## GLYMA_19G109000, Ricin B lectin domain-containing protein in Glycine max

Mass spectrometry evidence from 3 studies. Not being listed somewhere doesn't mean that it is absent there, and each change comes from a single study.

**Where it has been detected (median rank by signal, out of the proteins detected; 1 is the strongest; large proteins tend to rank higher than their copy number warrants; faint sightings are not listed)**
root	rank 990 of 5500 (1 study)
radicle	rank 930 of 3100 (1 study)
leaf	rank 1800 of 7200 (1 study)